## CYTH2, Cytohesin-2, Sus scrofa

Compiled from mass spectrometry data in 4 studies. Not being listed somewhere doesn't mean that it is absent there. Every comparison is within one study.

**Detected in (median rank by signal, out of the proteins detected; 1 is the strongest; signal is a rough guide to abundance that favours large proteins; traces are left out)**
• lung | no. 2100 of 6100 (1 study)
• pancreatic ductal organoids | no. 3500 of 8300 (1 study)
• pancreas | no. 3400 of 6500 (2 studies, 3000 to 3700)